== Equus caballus SNF8, ESCRT-II complex subunit (SNF8) ==

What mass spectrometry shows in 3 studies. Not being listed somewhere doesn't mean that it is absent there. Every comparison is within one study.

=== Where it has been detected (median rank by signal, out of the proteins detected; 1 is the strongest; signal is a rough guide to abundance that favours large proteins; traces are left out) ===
* right ventricle — no. 1800 of 4600 (1 study)
* right atrium — no. 1800 of 4800 (1 study)
* left atrium — no. 1900 of 4500 (1 study)
* left ventricle — no. 1900 of 4500 (1 study)
* superficial digital flexor tendon — no. 2300 of 4600 (1 study)
* articular cartilage — no. 1900 of 3000 (1 study)
* deep digital flexor tendon — no. 2200 of 3900 (1 study)
* common digital extensor tendon — no. 2300 of 3800 (1 study)